== Gria1 Glutamate receptor 1, Mus musculus ==

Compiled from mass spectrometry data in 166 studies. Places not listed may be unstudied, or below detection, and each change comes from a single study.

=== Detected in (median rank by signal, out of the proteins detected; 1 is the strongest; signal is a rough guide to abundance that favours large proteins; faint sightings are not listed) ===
- dentate gyrus: #340 of 4700 (1 study)
- hippocampal CA pyramidal cell layer: #330 of 3800 (1 study)
- hippocampus: #460 of 4200 (45 studies, middle half 370 to 660)
- hippocampal neurons: #880 of 8000 (1 study)
- dentate gyrus granule cell layer: #610 of 3700 (1 study)
- primary neurons: #980 of 9200 (1 study)
- prefrontal cortex: #770 of 5100 (3 studies, 380 to 950)
- hippocampal slice culture: #480 of 1800 (1 study)
- cultured hippocampal neurons: #830 of 4400 (1 study)
- corpus callosum: #1200 of 5100 (2 studies, 670 to 1700)
- thalamus: #1500 of 8800 (1 study)
- brain: #1200 of 5000 (38 studies, middle half 840 to 1600)
- medial prefrontal cortex: #820 of 2400 (1 study)
- frontal cortex: #1200 of 5400 (2 studies, 1100 to 1400)
- striatum: #1300 of 6100 (6 studies, 840 to 1900)
- cerebellum: #1200 of 3600 (11 studies, middle half 910 to 1400)
- cortex: #1400 of 4200 (3 studies, 1300 to 1500)
- mixed forebrain culture: #1300 of 3300 (1 study)
- cerebral cortex: #1600 of 5000 (13 studies, middle half 980 to 1900)
- nucleus accumbens: #1400 of 3600 (2 studies, 930 to 1800)
- cortico-hippocampal neurons: #1500 of 3800 (1 study)
- cortical neurons: #1800 of 5800 (6 studies, 1500 to 3700)
- Purkinje cells: #1400 of 2600 (1 study)
- ventral tegmental area: #1600 of 3200 (1 study)
- hypothalamus: #2400 of 6000 (5 studies, 1200 to 3200)
- forebrain excitatory neurons: #2200 of 4700 (1 study)
- brainstem: #2400 of 5000 (2 studies, 1800 to 3000)
- astrocytes: #3100 of 6800 (2 studies, 1900 to 4300)
- cortical neurons (Mus musculus with West Nile virus): #2700 of 4800 (1 study)
- circle of Willis: #2700 of 4000 (1 study)
- hippocampal graft (Homo sapiens with Mus musculus): #3900 of 7600 (1 study)
- retina: #4500 of 7500 (2 studies, 4400 to 4600)
- forebrain: #5000 of 7600 (1 study)

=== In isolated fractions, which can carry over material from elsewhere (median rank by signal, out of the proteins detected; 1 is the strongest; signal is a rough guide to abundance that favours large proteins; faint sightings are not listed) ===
- hippocampus, FACS-sorted mossy fiber synaptosomes: #180 of 2400 (1 study)
- striatum synaptosomes, synaptosomes: #220 of 2500 (1 study)
- hippocampus, synaptosomes: #310 of 4800 (5 studies, 200 to 560)
- hippocampus, autophagic vesicles: #200 of 1800 (1 study)
- forebrain, integral membranes: #230 of 1900 (1 study)
- cerebral cortex, synaptoneurosomes: #600 of 8600 (1 study)
- cerebral cortex, synaptosomes: #600 of 6400 (2 studies, 360 to 850)
- striatum, synaptic membranes: #390 of 2700 (2 studies, 320 to 470)
- hippocampus, synaptic membranes: #420 of 2900 (1 study)
- prefrontal cortex, synaptic membranes: #450 of 3100 (1 study)
- brain, extracellular vesicles: #460 of 2900 (2 studies, 350 to 560)
- brain, synaptic vesicles: #500 of 3100 (1 study)
- cerebellum, synaptic membranes: #560 of 3000 (1 study)
- brain, synaptoneurosomes: #690 of 4300 (1 study)
- striatum, synaptosomes: #1000 of 7800 (1 study)
- hippocampus, cytosol: #1200 of 7800 (1 study)
- cerebral cortex, cytosol: #1200 of 8200 (1 study)
- synaptosomes: #820 of 3000 (1 study)

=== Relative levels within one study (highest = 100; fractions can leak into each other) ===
- brain 100, kidney 10, liver 9
- hippocampus 100, cerebellum 34, cerebral cortex 33
- brain 100, kidney 21, liver 19
- brain 100, lung 8
- dorsal spinal cord 100
- hippocampus 100, septum 63, cerebellum 50, frontal cortex 42, down to tectum 19

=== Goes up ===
- 4 weeks vs 1 week of age [brain of C57BL/6J mice]: 2.2-fold (n=9)

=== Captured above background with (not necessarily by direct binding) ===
- photosensitizer compound 2 vs control compound [cerebellum homogenates of 5-week-old mice]: 11-fold (n=3)
- light irradiation (100 mA) vs no light [biotin-labeled proteins enriched from mouse cerebellum after in vivo photo-proximity labeling with GRID2 nanobody Nb381-DBF and labeling reagent 2]: 3.5-fold (n=2)
- light irradiation (50 mA) vs 0 mA [biotin-labeled proteins enriched from mouse cerebellum after in vivo photo-proximity labeling with GRID2 nanobody Nb381-DBF and labeling reagent 2]: 2.8-fold (n=2)
- light irradiation (100 mA) vs no light [biotin-labeled proteins enriched from mouse cerebellum after in vivo photo-proximity labeling with GRID2 nanobody Nb381-DBF and labeling reagent 3 (Hyd-PEG4-dBt)]: 3.3-fold (n=2)
- light irradiation (50 mA) vs no light [biotin-labeled proteins enriched from mouse cerebellum after in vivo photo-proximity labeling with GRID2 nanobody Nb381-DBF and labeling reagent 3 (Hyd-PEG4-dBt)]: 2.4-fold (n=2)
- Nb381-DBF (GRID2-targeted) vs MBF-COOH photosensitizer [biotin-labeled proteins enriched from mouse cerebellum after in vivo photo-proximity labeling with labeling reagent 2]: 3.7-fold (n=2)
- PSD95 turboID vs cytosolic turboID [streptavidin pull-downs of biotinylated proteins from mouse cortical neurons]: 2.5-fold (n=2)
- PSD95 BioID pull-down vs luciferase BioID control [BioID streptavidin pull-downs from cultured mouse cortical neurons]: 3.1-fold (n=3)
- GRIA2 BioID pull-down vs luciferase BioID control [BioID streptavidin pull-downs from cultured mouse cortical neurons]: 4.9-fold (n=3)
- PSD95 intrabody-TurboID vs control TurboID, wild-type mice, 1 month [biotinylated proteins captured from hippocampal CA1 pyramidal neurons of mice]: 4.6-fold (n=4)
- PSD95 intrabody-TurboID vs control TurboID, AppNL-G-F mice, 1 month [biotinylated proteins captured from hippocampal CA1 pyramidal neurons of mice]: 3.8-fold (n=4)
- PSD95 intrabody-TurboID vs control TurboID, wild-type mice, 6 months [biotinylated proteins captured from hippocampal CA1 pyramidal neurons of mice]: 3.2-fold (n=4)
- PSD95 intrabody-TurboID vs control TurboID, AppNL-G-F mice, 6 months [biotinylated proteins captured from hippocampal CA1 pyramidal neurons of mice]: 2.7-fold (n=4); this study has 3 more such comparisons
- anti-GluA1 pull-down in wild type vs anti-GluA1 pull-down in Gria1 knockout [anti-GluA1 pull-downs from hippocampal crude synaptosomes of mice]: quantified only in GluA1 IP in WT (n=3)
- PSD95-FLAG pull-down vs no-FLAG control [anti-FLAG pull-downs from hippocampus of P150 mice]: quantified only in P150 hippocampus WT (n=3)
- PSD-targeted TurboID vs no TurboID [streptavidin pull-downs from somatosensory cortex of Tlx3-Cre mice (layer 5 IT neurons)]: 3.3-fold (n=2)
- PSD-targeted TurboID vs cytoplasmic TurboID [streptavidin pull-downs from somatosensory cortex of Tlx3-Cre mice (layer 5 IT neurons)]: 3.5-fold (n=3)
- PSD-targeted TurboID vs no TurboID [streptavidin pull-downs from somatosensory cortex of Sim1-Cre mice (layer 5 PT neurons)]: 3.6-fold (n=2)
- PSD-targeted TurboID vs cytoplasmic TurboID [streptavidin pull-downs from somatosensory cortex of Sim1-Cre mice (layer 5 PT neurons)]: 3.7-fold (n=3)

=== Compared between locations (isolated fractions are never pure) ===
- isolated brain endothelial cells vs full brain tissue [Mus musculus]: 110-fold lower (n=4)
- dorsal spinal cord vs dorsal root ganglia [Mus musculus]: quantified only in Spinal cord (n=6)
- hippocampus vs cerebral cortex [Mus musculus]: 4-fold higher (n=16)
- kidney vs brain [Mus musculus]: 10-fold lower (n=2)
- kidney vs brain [Mus musculus]: 5-fold lower (n=2)
- liver vs brain [Mus musculus]: 11-fold lower (n=2)
- liver vs brain [Mus musculus]: 5.4-fold lower (n=2)

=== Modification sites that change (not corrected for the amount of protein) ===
- S863 phosphorylation (P23818): pilocarpine-induced status epilepticus vs mock treatment, both 4 h after, diazepam given to both [hippocampus of adult male C57BL/6N mice]: 2-fold lower (n=4)
- S871 phosphorylation (P23818): high KCl (56 mM, 5 min) vs low KCl (5.6 mM, 5 min) [cultured hippocampal neurons from mouse embryos (DIV21)]: 1.8-fold lower (n=4)
- S871 phosphorylation (P23818): pilocarpine-induced status epilepticus vs mock treatment, both 4 h after, diazepam given to both [hippocampus of adult male C57BL/6N mice]: 1.4-fold lower (n=4)
- S873 phosphorylation (P23818): pilocarpine-induced status epilepticus vs mock treatment, both 4 h after, diazepam given to both [hippocampus of adult male C57BL/6N mice]: 1.4-fold lower (n=4)
- T858 phosphorylation (P23818): high KCl (56 mM, 5 min) vs low KCl (5.6 mM, 5 min) [cultured hippocampal neurons from mouse embryos (DIV21)]: 2.1-fold lower (n=4)
- T858 phosphorylation (P23818): pilocarpine-induced status epilepticus vs mock treatment, both 4 h after, diazepam given to both [hippocampus of adult male C57BL/6N mice]: 1.5-fold lower (n=4)